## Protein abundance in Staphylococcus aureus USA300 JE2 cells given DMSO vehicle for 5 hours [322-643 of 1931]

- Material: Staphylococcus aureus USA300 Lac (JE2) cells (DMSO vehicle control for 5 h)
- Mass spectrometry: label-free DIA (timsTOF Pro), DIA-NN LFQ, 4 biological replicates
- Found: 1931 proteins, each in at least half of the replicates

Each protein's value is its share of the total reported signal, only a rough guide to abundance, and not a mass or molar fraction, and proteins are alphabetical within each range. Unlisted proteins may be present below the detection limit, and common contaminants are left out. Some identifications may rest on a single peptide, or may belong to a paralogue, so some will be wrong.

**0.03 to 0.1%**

| symbol | accession | name |
| --- | --- | --- |
| accA | Q2FG38 | Acetyl-coenzyme A carboxylase carboxyl transferase subunit alpha |
| accC | A0A0H2XG70 | Biotin carboxylase |
| alaS | Q2FGA8 | Alanine--tRNA ligase |
| apt | Q2FG92 | Adenine phosphoribosyltransferase |
| arcC1 | Q2FHR7 | Carbamate kinase 1 |
| argF | A0A0H2XHH2 | Ornithine carbamoyltransferase |
| argR | Q2FGL3 | Arginine repressor |
| argS | Q2FJ29 | Arginine--tRNA ligase |
| aspS | Q2FG97 | Aspartate--tRNA ligase |
| atpC | Q2FF25 | ATP synthase epsilon chain |
| atpF | Q2FF20 | ATP synthase subunit b |
| atpG | A0A0H2XEM3 | ATP synthase gamma chain |
| carA | A0A0H2XIN1 | Carbamoyl-phosphate synthase small chain |
| carB | Q2FHN5 | Carbamoyl phosphate synthase large chain |
| cbf1 | A0A0H2XHZ3 | Cmp-binding-factor 1 |
| chdC | Q2FJ56 | Coproheme decarboxylase |
| clpB | A0A0H2XFR7 | Chaperone protein ClpB |
| crtM | Q2FDU5 | 4,4'-diapophytoene synthase |
| crtN | Q2FDU6 | 4,4'-diapophytoene desaturase (4,4'-diaponeurosporene-forming) |
| crtP | Q2FDU3 | 4,4'-diaponeurosporene oxygenase |
| cshA | Q2FF45 | DEAD-box ATP-dependent RNA helicase CshA |
| cshB | A0A0H2XIF9 | DEAD-box ATP-dependent RNA helicase CshB |
| cysS | Q2FJB0 | Cysteine--tRNA ligase |
| dagK | Q2FFJ7 | Diacylglycerol kinase |
| def | A0A0H2XIK0 | Peptide deformylase |
| dltC | Q2FIE1 | D-alanyl carrier protein |
| dnaA | Q2FKQ5 | Chromosomal replication initiator protein DnaA |
| dps | A0A0H2XK48 | General stress protein 20U |
| drp35 | Q2FDH3 | Lactonase drp35 |
| ebpS | Q2FGW1 | Elastin-binding protein EbpS |
| era | Q2FGF6 | GTPase Era |
| fabD | A0A0H2XJ76 | Malonyl CoA-acyl carrier protein transacylase |
| fabH | Q2FI93 | Beta-ketoacyl-[acyl-carrier-protein] synthase III |
| fabZ | Q2FF28 | 3-hydroxyacyl-[acyl-carrier-protein] dehydratase FabZ |
| fbp | Q2FDY9 | Fructose-1,6-bisphosphatase class 3 |
| femB | A0A0H2XHG6 | Methicillin resistance protein FemB |
| femX | Q2FEM9 | Lipid II:glycine glycyltransferase |
| ffh | A0A0H2XH01 | Signal recognition particle protein |
| folA | A0A0H2XHU9 | Dihydrofolate reductase |
| folE2 | Q2FJ74 | GTP cyclohydrolase FolE2 |
| folP | A0A0H2XK99 | Dihydropteroate synthase |
| galM | A0A0H2XJ40 | Aldose 1-epimerase |
| glmU | Q2FJE2 | Bifunctional protein GlmU |
| glvC | A0A0H2XDH0 | PTS system, arbutin-like IIBC component |
| gmk | Q2FHM9 | Guanylate kinase |
| gpmA | Q2FE81 | 2,3-bisphosphoglycerate-dependent phosphoglycerate mutase |
| gpmI | A0A0H2XHC4 | 2,3-bisphosphoglycerate-independent phosphoglycerate mutase |
| gpsA | Q2FGW8 | Glycerol-3-phosphate dehydrogenase [NAD(P)+] |
| gpsB | Q2FGZ4 | Cell cycle protein GpsB |
| graR | Q2FIY0 | Response regulator protein GraR |
| gtaB | Q2FE05 | UTP--glucose-1-phosphate uridylyltransferase |
| guaC | Q2FH96 | GMP reductase |
| hemC | Q2FG66 | Porphobilinogen deaminase |
| hemH | A0A0H2XGS5 | Coproporphyrin III ferrochelatase |
| hemL2 | Q2FFN1 | Glutamate-1-semialdehyde 2,1-aminomutase 2 |
| hisS | Q2FG96 | Histidine--tRNA ligase |
| hprK | Q2FIN3 | HPr kinase/phosphorylase |
| hsdM | A0A0H2XEM4 | Site-specific DNA-methyltransferase (adenine-specific) |
| hslO | Q2FJC9 | 33 kDa chaperonin |
| hslU | Q2FHI4 | ATP-dependent protease ATPase subunit HslU |
| hslV | Q2FHI5 | ATP-dependent protease subunit HslV |
| hutU | A0A0H2XDW3 | Urocanate hydratase |
| leuS | Q2FFY0 | Leucine--tRNA ligase |
| manA | A0A0H2XE87 | Mannose-6-phosphate isomerase |
| map | A0A0H2XG88 | Methionine aminopeptidase |
| menD | Q2FI34 | 2-succinyl-5-enolpyruvyl-6-hydroxy-3-cyclohexene-1-carboxylate synthase |
| metK | Q2FFV6 | S-adenosylmethionine synthase |
| mnmG | Q2FDE9 | tRNA uridine 5-carboxymethylaminomethyl modification enzyme MnmG |
| moaB | A0A0H2XIY9 | Molybdenum cofactor biosynthesis protein B |
| modA | A0A0H2XGY9 | Molybdenum ABC transporter, molybdenum-binding protein ModA |
| moeA | A0A0H2XF86 | Molybdopterin molybdenumtransferase |
| mraY | Q2FHQ5 | Phospho-N-acetylmuramoyl-pentapeptide-transferase |
| msrB | Q2FH15 | Peptide methionine sulfoxide reductase MsrB |
| mtlA | A0A0H2XGP6 | Mannitol-specific phosphotransferase enzyme IIA component |
| mtlD | Q2FEX4 | Mannitol-1-phosphate 5-dehydrogenase |
| mtnN | Q2FGC5 | 5'-methylthioadenosine/S-adenosylhomocysteine nucleosidase |
| murB | Q2FIQ3 | UDP-N-acetylenolpyruvoylglucosamine reductase |
| murC | Q2FFZ8 | UDP-N-acetylmuramate--L-alanine ligase |
| murD | Q2FHQ4 | UDP-N-acetylmuramoylalanine--D-glutamate ligase |
| murF | A0A0H2XJZ8 | UDP-N-acetylmuramoyl-tripeptide--D-alanyl-D-alanine ligase |
| murT | A0A0H2XFN5 | Lipid II isoglutaminyl synthase (glutamine-hydrolyzing) subunit MurT |
| mvaD | A0A0H2XIV6 | Diphosphomevalonate decarboxylase |
| nadE | Q2FFI3 | NH(3)-dependent NAD(+) synthetase |
| nagA | A0A0H2XGG9 | N-acetylglucosamine-6-phosphate deacetylase |
| nanA | Q2FJU9 | N-acetylneuraminate lyase |
| nanE | Q2FJU6 | Putative N-acetylmannosamine-6-phosphate 2-epimerase |
| nfo | Q2FGG6 | Probable endonuclease 4 |
| nusB | Q2FGK9 | Transcription antitermination protein NusB |
| obg | Q2FG83 | GTPase Obg |
| opp-1A | A0A0H2XH66 | Oligopeptide permease, peptide-binding protein |
| panB | Q2FDR0 | 3-methyl-2-oxobutanoate hydroxymethyltransferase |
| panC | Q2FDR1 | Pantothenate synthetase |
| parC | A0A0H2XDR6 | DNA topoisomerase 4 subunit A |
| parE | A0A0H2XFT3 | DNA topoisomerase 4 subunit B |
| pepT | Q2FIP8 | Peptidase T |
| perR | Q2FFN4 | Peroxide-responsive repressor PerR |
| pflA | Q2FK43 | Pyruvate formate-lyase-activating enzyme |
| pgcA | Q2FE11 | Phosphoglucomutase |
| pheS | Q2FHU3 | Phenylalanine--tRNA ligase alpha subunit |
| pheT | Q2FHU2 | Phenylalanine--tRNA ligase beta subunit |
| phoH | A0A0H2XI11 | Phosphate starvation-induced protein, PhoH family |
| pknB | A0A0H2XGG5 | Non-specific serine/threonine protein kinase |
| plsX | Q2FHK9 | Phosphate acyltransferase |
| polA | A0A0H2XGR4 | DNA polymerase I |
| prfA | Q2FF10 | Peptide chain release factor 1 |
| prfC | Q2FI57 | Peptide chain release factor 3 |
| ptpA | Q2FFL4 | Low molecular weight protein-tyrosine-phosphatase PtpA |
| ptsG | Q2FK73 | PTS system glucose-specific EIICBA component |
| purA | A0A0H2XG07 | Adenylosuccinate synthetase |
| purB | Q2FFI7 | Adenylosuccinate lyase |
| purC | Q2FI12 | Phosphoribosylaminoimidazole-succinocarboxamide synthase |
| purM | Q2FI07 | Phosphoribosylformylglycinamidine cyclo-ligase |
| purR | A0A0H2XHX4 | Hypoxanthine-guanine phosphoribosyltransferase |
| pyc | A0A0H2XGF8 | Pyruvate carboxylase |
| pyrB | Q2FHN8 | Aspartate carbamoyltransferase catalytic subunit |
| pyrD | A0A0H2XFW6 | Dihydroorotate dehydrogenase (quinone) |
| queF | Q2FIR2 | NADPH-dependent 7-cyano-7-deazaguanine reductase |
| rbfA | Q2FHG8 | Ribosome-binding factor A |
| rimP | Q2FHH3 | Ribosome maturation factor RimP |
| rluB | A0A0H2XGY5 | Pseudouridine synthase |
| rnj1 | Q2FHZ1 | Ribonuclease J 1 |
| rnr | A0A0H2XHF1 | Ribonuclease R |
| rny | Q2FHF2 | Ribonuclease Y |
| rpiA | A0A0H2XDX1 | Ribose-5-phosphate isomerase A |
| rpmB | Q2FHL4 | Large ribosomal subunit protein bL28 |
| rpoD | A0A0H2XKA5 | RNA polymerase sigma factor SigA |
| rpoE | Q2FF00 | Probable DNA-directed RNA polymerase subunit delta |
| rpoF | A0A0H2XE01 | RNA polymerase sigma factor |
| rsbU | A0A0H2XH68 | Sigma-B regulation protein |
| rsbV | A0A0H2XG98 | Anti-sigma factor antagonist |
| rsmH | Q2FHQ8 | Ribosomal RNA small subunit methyltransferase H |
| SAUSA300_0003 | A0A0H2XEP1 | Uncharacterized protein |
| SAUSA300_0067 | A0A0H2XKH6 | Universal stress protein family |
| SAUSA300_0105 | A0A0H2XH30 | Peptidase, M20/M25/M40 family |
| SAUSA300_0108 | A0A0H2XHW2 | Antigen, 67 kDa |
| SAUSA300_0129 | A0A0H2XIT3 | Diacetyl reductase [(S)-acetoin forming] |
| SAUSA300_0173 | A0A0H2XJL5 | DUF4242 domain-containing protein |
| SAUSA300_0214 | A0A0H2XE52 | AP_endonuc_2 domain-containing protein |
| SAUSA300_0234 | A0A0H2XKK6 | Nitric oxide dioxygenase |
| SAUSA300_0247 | A0A0H2XHX1 | Putative teichoic acid biosynthesis protein B |
| SAUSA300_0248 | A0A0H2XKA0 | Putative teichoic acid biosynthesis protein F |
| SAUSA300_0252 | A0A0H2XF10 | Glycosyl transferase, group 2 family protein |
| SAUSA300_0289 | A0A0H2XH25 | TIGR01741 family protein |
| SAUSA300_0308 | A0A0H2XFL7 | ABC transporter, permease protein |
| SAUSA300_0329 | A0A0H2XG46 | Putative oxidoreductase |
| SAUSA300_0373 | A0A0H2XH76 | Uncharacterized protein |
| SAUSA300_0383 | A0A0H2XIC4 | DNA-binding protein |
| SAUSA300_0453 | Q2FJG3 | Nucleoid-associated protein SAUSA300_0453 |
| SAUSA300_0468 | A0A0H2XI16 | Hydrolase, TatD family |
| SAUSA300_0484 | A0A0H2XIW6 | S4 domain-containing protein |
| SAUSA300_0517 | A0A0H2XIQ1 | Putative TrmH family tRNA/rRNA methyltransferase |
| SAUSA300_0526 | A0A0H2XI40 | Methyltransferase small domain |
| SAUSA300_0540 | A0A0H2XFV1 | HAD-superfamily hydrolase, subfamily IA, variant 1 |
| SAUSA300_0544 | A0A0H2XEE1 | Hydrolase, haloacid dehalogenase-like family |
| SAUSA300_0557 | A0A0H2XIY3 | HAD-superfamily hydrolase, subfamily IA, variant 1 |
| SAUSA300_0574 | A0A0H2XEZ9 | Phosphomevalonate kinase |
| SAUSA300_0589 | A0A0H2XGD8 | Aldo/keto reductase family protein |
| SAUSA300_0593 | A0A0H2XIK9 | Cytosolic protein |
| SAUSA300_0601 | A0A0H2XGG7 | Hydrolase, alpha/beta hydrolase fold family |
| SAUSA300_0618 | A0A0H2XI48 | ABC transporter, substrate-binding protein |
| SAUSA300_0630 | A0A0H2XKC5 | ABC transporter, ATP-binding protein |
| SAUSA300_0649 | A0A0H2XED3 | DUF47 domain-containing protein |
| SAUSA300_0666 | A0A0H2XHT4 | Cytokinin riboside 5'-monophosphate phosphoribohydrolase |
| SAUSA300_0668 | A0A0H2XG53 | Uncharacterized protein |
| SAUSA300_0693 | A0A0H2XH45 | Putative lipoprotein |
| SAUSA300_0716 | A0A0H2XES4 | Ribonucleoside-diphosphate reductase |
| SAUSA300_0717 | A0A0H2XI26 | Ribonucleoside-diphosphate reductase |
| SAUSA300_0721 | A0A0H2XKM7 | Transferrin receptor |
| SAUSA300_0726 | A0A0H2XG63 | Glycerate kinase family protein |
| SAUSA300_0733 | A0A0H2XED7 | DegV family protein |
| SAUSA300_0753 | Q2FIM4 | Epimerase family protein SAUSA300_0753 |
| SAUSA300_0821 | A0A0H2XJC0 | SUF system FeS assembly protein, NifU family |
| SAUSA300_0832 | A0A0H2XE12 | DUF86 domain-containing protein |
| SAUSA300_0841 | A0A0H2XK09 | Type II NADH:quinone oxidoreductase |
| SAUSA300_0874 | A0A0H2XKJ0 | Cof-type HAD-IIB family hydrolase |
| SAUSA300_0930 | A0A0H2XFJ1 | Lipoate--protein ligase |
| SAUSA300_0981 | A0A0H2XDU9 | Class I SAM-dependent rRNA methyltransferase |
| SAUSA300_0992 | A0A0H2XIX8 | Putative lipoprotein |
| SAUSA300_1057 | A0A0H2XJ11 | Uncharacterized protein |
| SAUSA300_1086 | A0A0H2XER6 | Putative cell-division initiation protein |
| SAUSA300_1090 | A0A0H2XIW5 | Pseudouridine synthase |
| SAUSA300_1119 | Q2FHL2 | Uncharacterized protein SAUSA300_1119 |
| SAUSA300_1197 | A0A0H2XEC3 | Glutathione peroxidase |
| SAUSA300_1216 | A0A0H2XHS8 | Cardiolipin synthase |
| SAUSA300_1223 | A0A0H2XHQ5 | NERD domain-containing protein |
| SAUSA300_1229 | A0A0H2XJP7 | Hydrolase, haloacid dehalogenase-like family |
| SAUSA300_1230 | A0A0H2XIS0 | Uncharacterized protein |
| SAUSA300_1240 | A0A0H2XFT2 | UPF0154 protein SAUSA300_1240 |
| SAUSA300_1252 | A0A0H2XIN9 | Amino acid carrier protein |
| SAUSA300_1261 | A0A0H2XI69 | Putative glutamyl aminopeptidase |
| SAUSA300_1303 | A0A0H2XH03 | YozC |
| SAUSA300_1323 | A0A0H2XIM7 | Scaffold protein Nfu/NifU N-terminal domain-containing protein |
| SAUSA300_1336 | A0A0H2XGS0 | Uncharacterized protein |
| SAUSA300_1350 | A0A0H2XE84 | NTP pyrophosphohydrolase MazG-like domain-containing protein |
| SAUSA300_1361 | A0A0H2XI67 | Heptaprenyl pyrophosphate synthase subunit A |
| SAUSA300_1369 | A0A0H2XJR2 | Pyridine nucleotide-disulfide oxidoreductase |
| SAUSA300_1448 | A0A0H2XGT2 | Transcriptional regulator, Fur family |
| SAUSA300_1456 | A0A0H2XEF0 | Alpha-amylase |
| SAUSA300_1460 | A0A0H2XFJ9 | Peptidase, M20/M25/M40 family |
| SAUSA300_1464 | A0A0H2XG76 | Dihydrolipoamide acetyltransferase component of pyruvate dehydrogenase complex |
| SAUSA300_1465 | A0A0H2XEF1 | 2-oxoisovalerate dehydrogenase, E1 component, beta subunit |
| SAUSA300_1466 | A0A0H2XK21 | 2-oxoisovalerate dehydrogenase subunit alpha |
| SAUSA300_1491 | A0A0H2XHB5 | Proline dipeptidase |
| SAUSA300_1495 | A0A0H2XGB2 | Uncharacterized protein |
| SAUSA300_1505 | A0A0H2XDD9 | Metallo-beta-lactamase domain-containing protein |
| SAUSA300_1509 | A0A0H2XHE1 | Peptidase, rhomboid family |
| SAUSA300_1523 | Q2FGG0 | Putative pyruvate, phosphate dikinase regulatory protein |
| SAUSA300_1548 | A0A0H2XFG3 | ComE operon protein 2 |
| SAUSA300_1552 | A0A0H2XE54 | Bis(5'-nucleosyl)-tetraphosphatase (symmetrical) |
| SAUSA300_1554 | A0A0H2XI06 | Uncharacterized protein |
| SAUSA300_1570 | A0A0H2XFF2 | Peptidase, U32 family |
| SAUSA300_1582 | Q2FGA1 | UPF0337 protein SAUSA300_1582 |
| SAUSA300_1585 | A0A0H2XIF3 | ThiF domain-containing protein |
| SAUSA300_1624 | A0A0H2XGI9 | MutT/nudix family protein |
| SAUSA300_1654 | Q2FG30 | Uncharacterized peptidase SAUSA300_1654 |
| SAUSA300_1683 | A0A0H2XI85 | Chorismate mutase/phospho-2-dehydro-3-deoxyheptonate aldolase |
| SAUSA300_1684 | A0A0H2XJG9 | Maebl |
| SAUSA300_1687 | A0A0H2XK12 | FtsK/SpoIIIE family protein |
| SAUSA300_1689 | Q2FFZ5 | UPF0354 protein SAUSA300_1689 |
| SAUSA300_1691 | A0A0H2XJ82 | Glutamyl-aminopeptidase |
| SAUSA300_1692 | A0A0H2XFE1 | PepSY domain-containing protein |
| SAUSA300_1703 | A0A0H2XHE7 | Rhodanese-like domain protein |
| SAUSA300_1710 | A0A0H2XJR5 | Putative lysophospholipase |
| SAUSA300_1725 | A0A0H2XET4 | Transaldolase |
| SAUSA300_1728 | A0A0H2XII4 | Oxidoreductase, aldo/keto reductase family |
| SAUSA300_1787 | A0A0H2XH57 | HIT family protein |
| SAUSA300_1793 | A0A0H2XFI3 | Calcineurin-like phosphoesterase domain-containing protein |
| SAUSA300_1800 | A0A0H2XGV5 | Ribosomal large subunit pseudouridine synthase, RluD subfamily |
| SAUSA300_1843 | A0A0H2XG78 | D-isomer specific 2-hydroxyacid dehydrogenase family protein |
| SAUSA300_1844 | A0A0H2XHS7 | NADH-dependent peroxiredoxin |
| SAUSA300_1859 | A0A0H2XGU3 | Uncharacterized protein |
| SAUSA300_1864 | A0A0H2XEN6 | Putative membrane protein |
| SAUSA300_1894 | A0A0H2XI81 | Nicotinate phosphoribosyltransferase |
| SAUSA300_1909 | A0A0H2XEY2 | Thioredoxin family protein |
| SAUSA300_1970 | A0A0H2XFR8 | Putative exonuclease |
| SAUSA300_2021 | A0A0H2XFU0 | S1 RNA binding domain protein |
| SAUSA300_2053 | A0A0H2XFR9 | YwpF protein |
| SAUSA300_2085 | A0A0H2XH96 | DUF2750 domain-containing protein |
| SAUSA300_2094 | A0A0H2XHA0 | EVE domain-containing protein |
| SAUSA300_2097 | A0A0H2XJE5 | NAD(P)-bd_dom domain-containing protein |
| SAUSA300_2102 | A0A0H2XHN2 | Haloacid dehalogenase-like hydrolase |
| SAUSA300_2125 | A0A0H2XGU4 | Iron-sulfur cluster carrier protein |
| SAUSA300_2136 | A0A0H2XEB0 | Iron compound ABC transporter, iron compound-binding protein |
| SAUSA300_2138 | A0A0H2XFQ5 | Siderophore biosynthesis protein |
| SAUSA300_2145 | A0A0H2XHB2 | Glycine betaine transporter |
| SAUSA300_2209 | A0A0H2XGP0 | Uncharacterized protein |
| SAUSA300_2235 | A0A0H2XFG0 | Iron compound ABC transporter, iron compound-binding protein |
| SAUSA300_2257 | A0A0H2XKB1 | DUF1641 domain-containing protein |
| SAUSA300_2259 | A0A0H2XHQ0 | Putative transcriptional regulator |
| SAUSA300_2261 | A0A0H2XI51 | Lactose phosphotransferase system repressor |
| SAUSA300_2272 | A0A0H2XIZ7 | Activator of Hsp90 ATPase homologue 1/2-like C-terminal domain-containing protein |
| SAUSA300_2317 | A0A0H2XF07 | Putative zinc-binding dehydrogenase |
| SAUSA300_2327 | A0A0H2XJH3 | Pyridoxamine 5'-phosphate oxidase N-terminal domain-containing protein |
| SAUSA300_2381 | A0A0H2XGN1 | Peptidase C39-like domain-containing protein |
| SAUSA300_2398 | A0A0H2XJF7 | Putative membrane protein |
| SAUSA300_2400 | A0A0H2XFP6 | Glutamyl-aminopeptidase |
| SAUSA300_2403 | A0A0H2XG58 | Putative lipoprotein |
| SAUSA300_2418 | A0A0H2XGT6 | Carboxymuconolactone decarboxylase-like domain-containing protein |
| SAUSA300_2432 | A0A0H2XH98 | Hydrolase, MutT/nudix family |
| SAUSA300_2453 | A0A0H2XHT0 | ABC transporter, ATP-binding protein |
| SAUSA300_2460 | A0A0H2XEP7 | Acetyltransferase family protein |
| SAUSA300_2462 | Q2FDY2 | Putative NAD(P)H nitroreductase SAUSA300_2462 |
| SAUSA300_2464 | A0A0H2XJY0 | Hydrolase, haloacid dehalogenase-like family |
| SAUSA300_2473 | A0A0H2XJG5 | Alpha/beta hydrolase fold-3 domain-containing protein |
| SAUSA300_2483 | A0A0H2XH90 | 3-hydroxy-3-methylglutaryl coenzyme A reductase |
| SAUSA300_2529 | A0A0H2XH33 | PhnB-like domain-containing protein |
| SAUSA300_2542 | A0A0H2XHR6 | Putative long chain fatty acid-CoA ligase VraA |
| SAUSA300_2626 | A0A0H2XDW9 | DinB-like domain-containing protein |
| sdrD | Q2FJ78 | Serine-aspartate repeat-containing protein D |
| secA1 | Q2FIN8 | Protein translocase subunit SecA 1 |
| secF | A0A0H2XF56 | Multifunctional fusion protein |
| sirA | A0A0H2XHK0 | Iron compound ABC transporter, iron compound-binding protein SirA |
| smc | A0A0H2XG00 | Chromosome partition protein Smc |
| spsB | A0A0H2XEA7 | Signal peptidase I |
| srrA | A0A0H2XI68 | Staphylococcal respiratory response protein, SrrA |
| srrB | A0A0H2XKD9 | Sensor protein SrrB |
| ssb | A0A0H2XGI6 | Single-stranded DNA-binding protein |
| sufS | A0A0H2XHJ5 | Probable cysteine desulfurase |
| tagH | Q2FJ01 | Teichoic acids export ATP-binding protein TagH |
| tarJ | A0A0H2XJ21 | Ribulose-5-phosphate reductase |
| tdk | Q2FF09 | Thymidine kinase |
| tgt | Q2FG88 | Queuine tRNA-ribosyltransferase |
| thyA | Q2FH11 | Thymidylate synthase |
| tpx | A0A0H2XHL5 | Thiol peroxidase |
| treP | A0A0H2XIT5 | PTS system, trehalose-specific IIBC component |
| trpS | A0A0H2XGX6 | Tryptophan--tRNA ligase |
| tyrS | Q2FG09 | Tyrosine--tRNA ligase |
| ubiE | A0A0H2XII1 | Menaquinone biosynthesis methyltransferase ubiE |
| udk | Q2FGB5 | Uridine kinase |
| uppP | Q2FIV6 | Undecaprenyl-diphosphatase |
| uvrB | A0A0H2XGZ8 | UvrABC system protein B |
| walR | Q2FKN8 | Transcriptional regulatory protein WalR |

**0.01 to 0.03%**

| gene | accession | description |
| --- | --- | --- |
| accD | Q2FG37 | Acetyl-coenzyme A carboxylase carboxyl transferase subunit beta |
| alr | Q2FF55 | Alanine racemase |
| dltD | A0A0H2XH34 | Protein DltD |
| dtd | Q2FG94 | D-aminoacyl-tRNA deacylase |
| fmt | Q2FHM2 | Methionyl-tRNA formyltransferase |
| ligA | Q2FFJ1 | DNA ligase |
| ltaS | Q2FIS2 | Lipoteichoic acid synthase |
| mreC | A0A0H2XG99 | Cell shape-determining protein MreC |
| msrR | A0A0H2XFY1 | Peptide methionine sulfoxide reductase regulator MsrR |
| murP | Q2FK70 | PTS system MurNAc-GlcNAc-specific EIIBC component |
| purH | Q2FI05 | Bifunctional purine biosynthesis protein PurH |
| rqcH | A0A0H2XI96 | Rqc2 homolog RqcH |
| SAUSA300_0213 | A0A0H2XGR9 | Oxidoreductase, Gfo/Idh/MocA family |
| SAUSA300_0550 | A0A0H2XGN0 | Glycosyl transferase, group 1 family protein |
| SAUSA300_0637 | A0A0H2XFB7 | Dihydroxyacetone kinase, DhaL subunit |
| SAUSA300_0672 | A0A0H2XDE4 | Transcriptional regulator, MarR family |
| SAUSA300_0834 | A0A0H2XIS1 | D-isomer specific 2-hydroxyacid dehydrogenase |
| SAUSA300_1011 | A0A0H2XGZ2 | Uncharacterized protein |
| SAUSA300_1026 | A0A0H2XHU7 | DUF177 domain-containing protein |
| SAUSA300_1450 | A0A0H2XIY8 | Oxidoreductase, aldo/keto reductase family |
| SAUSA300_1650 | A0A0H2XFX6 | Uncharacterized protein |
| SAUSA300_1658 | A0A0H2XH06 | DNA methylase adenine-specific domain-containing protein |
| SAUSA300_1853 | A0A0H2XGJ5 | Uncharacterized protein |
| SAUSA300_2065 | A0A0H2XE45 | UDP-N-acetylglucosamine 2-epimerase |
| SAUSA300_2146 | A0A0H2XEE2 | Zinc-type alcohol dehydrogenase-like protein |
| SAUSA300_2147 | A0A0H2XIR0 | Alcohol dehydrogenase, zinc-containing |
| SAUSA300_2255 | A0A0H2XIU2 | Monooxygenase family protein |
| SAUSA300_2627 | A0A0H2XHQ7 | Sodium-dependent dicarboxylate transporter SdcS |
| uvrA | A0A0H2XF85 | UvrABC system protein A |
| vraR | A0A0H2XGC9 | DNA-binding response regulator |